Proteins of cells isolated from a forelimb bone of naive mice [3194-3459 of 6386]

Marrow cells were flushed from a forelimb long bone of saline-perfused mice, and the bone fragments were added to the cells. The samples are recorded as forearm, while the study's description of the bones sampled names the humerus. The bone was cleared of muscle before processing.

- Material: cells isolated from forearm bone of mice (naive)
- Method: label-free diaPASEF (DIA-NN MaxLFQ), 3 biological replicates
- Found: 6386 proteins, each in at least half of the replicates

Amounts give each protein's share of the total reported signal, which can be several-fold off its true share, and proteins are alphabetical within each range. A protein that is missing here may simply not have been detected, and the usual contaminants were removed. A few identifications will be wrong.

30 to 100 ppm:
4930512M02Rik (RIKEN cDNA 4930512M02 gene) [Q5SQK8]; Aacs (Acetoacetyl-CoA synthetase) [Q9D2R0]; Aatf (Protein AATF) [Q9JKX4]; Abcd1 (ATP-binding cassette sub-family D member 1) [P48410]; Abr (Active breakpoint cluster region-related protein) [Q5SSL4]; Acacb (Acetyl-CoA carboxylase 2) [E9Q4Z2]; Adam17 (Disintegrin and metalloproteinase domain-containing protein 17) [Q9Z0F8]; Adprs (ADP-ribosylhydrolase ARH3) [Q8CG72]; Akr1b7 (Aldo-keto reductase family 1 member B7) [P21300]; Akr1c13 (Aldo-keto reductase family 1 member C13) [Q8VC28]; Ankrd28 (Serine/threonine-protein phosphatase 6 regulatory ankyrin repeat subunit A) [Q505D1].
Ankrd44 (Serine/threonine-protein phosphatase 6 regulatory ankyrin repeat subunit B) [B2RXR6]; Ano6 (Anoctamin-6) [Q6P9J9]; Arhgap35 (Rho GTPase-activating protein 35) [Q91YM2]; Arl6ip1 (ADP-ribosylation factor-like protein 6-interacting protein 1) [Q9JKW0]; Arl8b (ADP-ribosylation factor-like protein 8B) [Q9CQW2]; Armc10 (Armadillo repeat-containing protein 10) [Q9D0L7]; Arsa (Arylsulfatase A) [P50428]; Asf1a (Histone chaperone ASF1A) [Q9CQE6]; Aspscr1 (Tether containing UBX domain for GLUT4) [Q8VBT9]; Atcay (Caytaxin) [Q8BHE3]; Atp6v1b1 (V-type proton ATPase subunit B, kidney isoform) [Q91YH6].
Atp8a1 (Phospholipid-transporting ATPase IA) [P70704]; Aurkb (Aurora kinase B) [O70126]; Baz2a (Bromodomain adjacent to zinc finger domain protein 2A) [Q91YE5]; Bcas2 (Pre-mRNA-splicing factor SPF27) [Q9D287]; Bud23 (18S rRNA (guanine-N(7))-methyltransferase) [Q9CY21]; Casq2 (Calsequestrin-2) [O09161]; Cav1 (Caveolin-1) [P49817]; Ccdc43 (Coiled-coil domain-containing protein 43) [Q9CR29]; Cct6b (T-complex protein 1 subunit zeta-2) [Q61390]; Cd180 (CD180 antigen) [Q62192]; Cd82 (CD82 antigen) [P40237].
Cdc40 (Pre-mRNA-processing factor 17) [Q9DC48]; Cdk2ap1 (Cyclin-dependent kinase 2-associated protein 1) [O35207]; Cdkn2aip (CDKN2A-interacting protein) [Q8BI72]; Cenpi (Centromere protein I) [Q8K1K4]; Cep135 (Centrosomal protein of 135 kDa) [Q6P5D4]; Cept1 (Choline/ethanolaminephosphotransferase 1) [Q8BGS7]; Cfp (Properdin) [P11680]; Clec10a (C-type lectin domain family 10 member A) [P49300]; Clec2d (C-type lectin domain family 2 member D) [Q91V08]; Clu (Clusterin) [Q06890]; Cnot2 (CCR4-NOT transcription complex subunit 2) [Q8C5L3].
Coa3 (Cytochrome c oxidase assembly factor 3 homolog, mitochondrial) [Q9D2R6]; Coasy (Bifunctional coenzyme A synthase) [Q9DBL7]; Commd10 (COMM domain-containing protein 10) [Q8JZY2]; Coq8a (Atypical kinase COQ8A, mitochondrial) [Q60936]; Cpt1a (Carnitine O-palmitoyltransferase 1, liver isoform) [P97742]; Csnk1a1 (Casein kinase I isoform alpha) [Q8BK63]; Cul5 (Cullin-5) [Q9D5V5]; Cwc27 (Spliceosome-associated protein CWC27 homolog) [Q3TKY6]; Dcaf8 (DDB1- and CUL4-associated factor 8) [Q8N7N5]; Dctpp1 (dCTP pyrophosphatase 1) [Q9QY93]; Ddhd1 (Phospholipase DDHD1) [Q80YA3].
Ddx43 (RNA helicase) [D3Z6P9]; Dera (Deoxyribose-phosphate aldolase) [Q91YP3]; Dglucy (D-glutamate cyclase, mitochondrial) [Q8BH86]; Dmxl1 (DmX-like protein 1) [Q6PNC0]; Dnaja3 (DnaJ homolog subfamily A member 3, mitochondrial) [Q99M87]; Dnajb2 (DnaJ homolog subfamily B member 2) [Q9QYI5]; Dnajb6 (DnaJ homolog subfamily B member 6) [O54946]; Dock5 (Dedicator of cytokinesis protein 5) [B2RY04]; Dok1 (Docking protein 1) [P97465]; Dpp7 (Dipeptidyl peptidase 2) [Q9ET22]; Drg2 (Developmentally-regulated GTP-binding protein 2) [Q9QXB9].
Dus3l (tRNA-dihydrouridine(47) synthase [NAD(P)(+)]-like) [Q91XI1]; Edc3 (Enhancer of mRNA-decapping protein 3) [Q8K2D3]; Eef1e1 (Eukaryotic translation elongation factor 1 epsilon-1) [Q9D1M4]; Eefsec (Selenocysteine-specific elongation factor) [Q9JHW4]; Ehbp1l1 (EH domain-binding protein 1-like protein 1) [Q99MS7]; Eif4g3 (Eukaryotic translation initiation factor 4 gamma 3) [Q80XI3]; Eipr1 (EARP and GARP complex-interacting protein 1) [Q8K0G5]; Elp1 (Elongator complex protein 1) [Q7TT37]; Emilin1 (EMILIN-1) [Q99K41]; Ercc6l (DNA excision repair protein ERCC-6-like) [Q8BHK9]; Ergic1 (Endoplasmic reticulum-Golgi intermediate compartment protein 1) [Q9DC16].
Exoc2 (Exocyst complex component 2) [Q9D4H1]; Exog (Nuclease EXOG, mitochondrial) [Q8C163]; Exph5 (Exophilin-5) [Q0VAV2]; Fahd1 (Oxaloacetate tautomerase FAHD1, mitochondrial) [Q8R0F8]; Fam98b (Protein FAM98B) [Q80VD1]; Fhl1 (Four and a half LIM domains protein 1) [P97447]; Flad1 (FAD synthase) [Q8R123]; Flt1 (Vascular endothelial growth factor receptor 1) [P35969]; Fpr1 (fMet-Leu-Phe receptor) [P33766]; Gdap1 (Ganglioside-induced differentiation-associated protein 1) [O88741]; Gfpt1 (Glutamine--fructose-6-phosphate aminotransferase [isomerizing] 1) [P47856].
Gla (Alpha-galactosidase A) [P51569]; Glipr2 (Golgi-associated plant pathogenesis-related protein 1) [Q9CYL5]; Golgb1 (Golgi autoantigen, golgin subfamily b, macrogolgin 1) [E9PVZ8]; Gosr1 (Golgi SNAP receptor complex member 1) [O88630]; Gosr2 (Golgi SNAP receptor complex member 2) [O35166]; Gstm3 (Glutathione S-transferase Mu 3) [P19639]; Gstp1 (Glutathione S-transferase P 1) [P19157]; H2-DMb2 (H2-M beta 2) [Q31099]; Hapln1 (Hyaluronan and proteoglycan link protein 1) [Q9QUP5]; Hars2 (Histidine--tRNA ligase, mitochondrial) [Q99KK9]; Hat1 (Histone acetyltransferase type B catalytic subunit) [Q8BY71].
Hbq1b (Globin d1) [Q3U0A6]; Hgfac (Hepatocyte growth factor activator serine protease) [Q9R098]; Hsd17b12 (Very-long-chain 3-oxoacyl-CoA reductase) [O70503]; Hspa1b (Heat shock 70 kDa protein 1B) [P17879]; Ift57 (Intraflagellar transport protein 57 homolog) [Q8BXG3]; Igsf8 (Immunoglobulin superfamily member 8) [Q8R366]; Ints6 (Integrator complex subunit 6) [Q6PCM2]; Ipo4 (Importin-4) [Q8VI75]; Irf5 (Interferon regulatory factor 5) [P56477]; Itch (E3 ubiquitin-protein ligase Itchy) [Q8C863]; Kdm1a (Lysine-specific histone demethylase 1A) [Q6ZQ88].
Kif13b (Kinesin family member 13B) [A0A286YCV9]; Klc1 (Kinesin light chain 1) [O88447]; Ksr2 (Kinase suppressor of Ras 2) [Q3UVC0]; Kti12 (Protein KTI12 homolog) [Q9D1R2]; Ktn1 (Kinectin) [Q61595]; Lactb (Serine beta-lactamase-like protein LACTB, mitochondrial) [Q9EP89]; Lamtor2 (Ragulator complex protein LAMTOR2) [Q9JHS3]; Larp4 (La-related protein 4) [Q8BWW4]; Lrba (Lipopolysaccharide-responsive and beige-like anchor protein) [Q9ESE1]; Lrp2 (Low-density lipoprotein receptor-related protein 2) [A2ARV4]; Luc7l (Putative RNA-binding protein Luc7-like 1) [Q9CYI4].
Man2a1 (Alpha-mannosidase 2) [P27046]; Marcksl1 (MARCKS-related protein) [P28667]; Mcmbp (Mini-chromosome maintenance complex-binding protein) [Q8R3C0]; Mdga2 (MAM domain-containing glycosylphosphatidylinositol anchor protein 2) [P60755]; Mecp2 (Methyl-CpG-binding protein 2) [Q9Z2D6]; Med10 (Mediator of RNA polymerase II transcription subunit 10) [Q9CXU0]; Mettl9 (Protein-L-histidine N-pros-methyltransferase) [Q9EPL4]; Mfsd10 (Major facilitator superfamily domain-containing protein 10) [Q9D2V8]; Mib2 (E3 ubiquitin-protein ligase MIB2) [Q8R516]; Mmrn1 (Multimerin-1) [B2RPV6]; Mms19 (MMS19 nucleotide excision repair protein homolog) [Q9D071].
Mrpl46 (Large ribosomal subunit protein mL46) [Q9EQI8]; Mrpl58 (Large ribosomal subunit protein mL62) [Q8R035]; Mrps16 (Small ribosomal subunit protein bS16m) [Q9CPX7]; Mrps28 (Small ribosomal subunit protein bS1m) [Q9CY16]; Mtx2 (Metaxin-2) [O88441]; Mybpc1 (Myosin-binding protein C, slow-type) [A0A571BEN1]; Myom3 (Myomesin-3) [A2ABU4]; Naa40 (N-alpha-acetyltransferase 40) [Q8VE10]; Nat10 (RNA cytidine acetyltransferase) [Q8K224]; Ncor1 (Nuclear receptor corepressor 1) [Q60974]; Nde1/Ndel1 (Nuclear distribution protein nudE homolog 1) [Q9CZA6].
Ndrg1 (Protein NDRG1) [Q62433]; Nfyb (Nuclear transcription factor Y subunit beta) [P63139]; Nisch (Nischarin) [Q80TM9]; Npepl1 (Probable aminopeptidase NPEPL1) [Q6NSR8]; Nr3c1 (Glucocorticoid receptor) [P06537]; Ntaq1 (Protein N-terminal glutamine amidohydrolase) [Q80WB5]; Nubp2 (Cytosolic Fe-S cluster assembly factor NUBP2) [Q9R061]; Odf2 (Outer dense fiber protein 2) [A3KGV1]; Orm2/Orm1 (Alpha-1-acid glycoprotein 2) [P07361]; Osbpl1a (Oxysterol-binding protein-related protein 1) [Q91XL9]; Otud4 (OTU domain-containing protein 4) [B2RRE7].
Pag1 (Phosphoprotein associated with glycosphingolipid-enriched microdomains 1) [Q3U1F9]; Pak3 (Serine/threonine-protein kinase PAK 3) [Q61036]; Pcif1 (mRNA (2'-O-methyladenosine-N(6)-)-methyltransferase) [P59114]; Pclaf (PCNA-associated factor) [Q9CQX4]; Pde12 (2',5'-phosphodiesterase 12) [Q3TIU4]; Pex19 (Peroxisomal biogenesis factor 19) [Q8VCI5]; Pfdn4 (Prefoldin subunit 4) [Q3UWL8]; Pgm2l1 (Glucose 1,6-bisphosphate synthase) [Q8CAA7]; Phf20 (PHD finger protein 20) [Q8BLG0]; Phip (PH-interacting protein) [Q8VDD9]; Pip4k2a (Phosphatidylinositol 5-phosphate 4-kinase type-2 alpha) [O70172].
Pitpnc1 (Cytoplasmic phosphatidylinositol transfer protein 1) [Q8K4R4]; Pkn2 (Serine/threonine-protein kinase N2) [Q8BWW9]; Pnpla8 (Calcium-independent phospholipase A2-gamma) [Q8K1N1]; Poglut1 (Protein O-glucosyltransferase 1) [Q8BYB9]; Pole3 (DNA polymerase epsilon subunit 3) [Q9JKP7]; Polr1c (DNA-directed RNA polymerases I and III subunit RPAC1) [P52432]; Ppic (Peptidyl-prolyl cis-trans isomerase C) [P30412]; Ppp2r1b (Serine/threonine-protein phosphatase 2A 65 kDa regulatory subunit A beta isoform) [Q7TNP2]; Ppp4c (Serine/threonine-protein phosphatase 4 catalytic subunit) [P97470]; Ppt1 (Palmitoyl-protein thioesterase 1) [O88531]; Ppwd1 (Peptidylprolyl isomerase domain and WD repeat-containing protein 1) [Q8CEC6].
Prkab1 (5'-AMP-activated protein kinase subunit beta-1) [Q9R078]; Psd2 (PH and SEC7 domain-containing protein 2) [Q6P1I6]; Ptges3l (Putative protein PTGES3L) [Q9D9A7]; Q5EBG8 (Uncharacterized protein C1orf50 homolog); Rab3il1 (Guanine nucleotide exchange factor for Rab-3A) [Q8VDV3]; Rab4b (Ras-related protein Rab-4B) [Q91ZR1]; Rab5a (Ras-related protein Rab-5A) [Q9CQD1]; Rbbp6 (E3 ubiquitin-protein ligase RBBP6) [P97868]; Rbm7 (RNA-binding protein 7) [Q9CQT2]; Rcn2 (Reticulocalbin-2) [Q8BP92]; Rgcc (Regulator of cell cycle RGCC) [Q9DBX1].
Rgs14 (Regulator of G-protein signaling 14) [P97492]; Ripk1 (Receptor-interacting serine/threonine-protein kinase 1) [Q60855]; Rmdn3 (Regulator of microtubule dynamics protein 3) [Q3UJU9]; Rnf113a2 (Ring finger protein 113A2) [Q14B01]; Rnf31 (E3 ubiquitin-protein ligase RNF31) [Q924T7]; Rpl29 (Large ribosomal subunit protein eL29) [P47915]; Rsad2 (S-adenosylmethionine-dependent nucleotide dehydratase RSAD2) [Q8CBB9]; Runx1 (Runt-related transcription factor 1) [Q03347]; Rwdd1 (RWD domain-containing protein 1) [Q9CQK7]; Saal1 (Protein SAAL1) [Q9D2C2]; Sar1a (Small COPII coat GTPase SAR1A) [P36536].
Scaf11 (SR-related CTD-associated factor 11) [E9PZM7]; Scrib (Protein scribble homolog) [Q80U72]; Sdf2l1 (Stromal cell-derived factor 2-like protein 1) [Q9ESP1]; Sec16a (Protein transport protein Sec16A) [E9QAT4]; Sec61a1 (Protein transport protein Sec61 subunit alpha isoform 1) [P61620]; Sec61a2 (Protein transport protein Sec61 subunit alpha isoform 2) [Q9JLR1]; Serpina3k (Serine protease inhibitor A3K) [P07759]; Sh3glb2 (Endophilin-B2) [Q8R3V5]; Slc25a37 (Mitoferrin-1) [Q920G8]; Slc27a4 (Long-chain fatty acid transport protein 4) [Q91VE0]; Slc43a1 (Large neutral amino acids transporter small subunit 3) [Q8BSM7].
Slc4a1ap (Solute carrier family 4 (anion exchanger), member 1, adaptor protein) [E9PX68]; Smarcb1 (SWI/SNF-related matrix-associated actin-dependent regulator of chromatin subfamily B member 1) [Q9Z0H3]; Smc5 (Structural maintenance of chromosomes protein 5) [Q8CG46]; Sms (Spermine synthase) [P97355]; Snrk (SNF-related serine/threonine-protein kinase) [Q8VDU5]; Snx18 (Sorting nexin-18) [Q91ZR2]; Snx9 (Sorting nexin-9) [Q91VH2]; Sorl1 (Sortilin-related receptor) [O88307]; Sp140 (Sp140 nuclear body protein) [Q6NSQ5]; Spc25 (Kinetochore protein Spc25) [Q3UA16]; Srgap2 (SLIT-ROBO Rho GTPase-activating protein 2) [Q91Z67].
Ssu72 (RNA polymerase II subunit A C-terminal domain phosphatase SSU72) [Q9CY97]; Stat4 (Signal transducer and activator of transcription 4) [P42228]; Stk24 (Serine/threonine-protein kinase 24) [Q99KH8]; Susd2 (Sushi domain-containing protein 2) [Q9DBX3]; Sympk (Symplekin) [Q80X82]; Syngr2 (Synaptogyrin-2) [O55101]; Synj1 (Synaptojanin-1) [Q8CHC4]; Synrg (Synergin gamma) [Q5SV85]; Sypl1 (Synaptophysin-like protein 1) [O09117]; Tacc3 (Transforming acidic coiled-coil-containing protein 3) [Q9JJ11]; Taco1 (Translational activator of cytochrome c oxidase 1) [Q8K0Z7].
Taf10 (Transcription initiation factor TFIID subunit 10) [Q8K0H5]; Tbc1d17 (TBC1 domain family member 17) [Q8BYH7]; Tbc1d9 (TBC1 domain family member 9) [Q3UYK3]; Tbcc (Tubulin-specific chaperone C) [Q8VCN9]; Tbcd (Tubulin-specific chaperone D) [Q8BYA0]; Tesl1 (Testin) [B1AXB9]; Thoc1 (THO complex subunit 1) [Q8R3N6]; Thyn1 (Thymocyte nuclear protein 1) [Q91YJ3]; Tln2 (Talin-2) [Q71LX4]; Tm7sf3 (Transmembrane 7 superfamily member 3) [Q9CRG1]; Tmem209 (Transmembrane protein 209) [Q8BRG8].
Tmsb10 (Thymosin beta-10) [Q6ZWY8]; Tnc (Tenascin) [Q80YX1]; Tnni1 (Troponin I, slow skeletal muscle) [Q9WUZ5]; Tnnt1 (Troponin T, slow skeletal muscle) [O88346]; Tomm5 (Mitochondrial import receptor subunit TOM5 homolog) [B1AXP6]; Tpst2 (Protein-tyrosine sulfotransferase 2) [O88856]; Tram1 (Translocating chain-associated membrane protein 1) [Q91V04]; Trappc12 (Trafficking protein particle complex subunit 12) [Q8K2L8]; Trappc6b (Trafficking protein particle complex subunit 6B) [Q9D289]; Trmt2a (tRNA (uracil-5-)-methyltransferase homolog A) [Q8BNV1]; Tsfm (Elongation factor Ts, mitochondrial) [Q9CZR8].
Txnrd2 (Thioredoxin reductase 2, mitochondrial) [Q9JLT4]; Uba7 (Ubiquitin-like modifier-activating enzyme 7) [Q9DBK7]; Ubfd1 (Ubiquitin domain-containing protein UBFD1) [Q78JW9]; Usp10 (Ubiquitin carboxyl-terminal hydrolase 10) [P52479]; Vamp3/Vamp2 (Vesicle-associated membrane protein 3) [P63024]; Vamp7 (Vesicle-associated membrane protein 7) [P70280]; Vma21 (Vacuolar ATPase assembly integral membrane protein Vma21) [Q78T54]; Vps51 (Vacuolar protein sorting-associated protein 51 homolog) [Q3UVL4]; Wnt6 (Protein Wnt-6) [P22727]; Xpo6 (Exportin-6) [Q924Z6]; Xrcc1 (DNA repair protein XRCC1) [Q60596].
Xrcc5 (X-ray repair cross-complementing protein 5) [P27641]; Zfp790 (Zfp790 protein) [Q80ZX2].